Mus musculus Tbc1d21 TBC1 domain family member 21

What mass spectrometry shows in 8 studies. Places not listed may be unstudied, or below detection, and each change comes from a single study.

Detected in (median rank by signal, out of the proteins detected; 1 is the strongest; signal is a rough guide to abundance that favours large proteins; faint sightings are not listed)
* ventral tegmental area  rank 710 of 3200 (1 study)
* testis  rank 1700 of 5200 (5 studies, 1000 to 1900)
* round spermatids  rank 2100 of 5200 (1 study)

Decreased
* Mov10l1 conditional knockout vs littermate control, in testes of adult mice: quantified only in Control (n=5)

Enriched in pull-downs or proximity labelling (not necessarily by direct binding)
* FLAG knock-in pull-down vs control pull-down, in anti-FLAG pull-downs from testis of adult mice: quantified only in FLAG knock-in (n=2)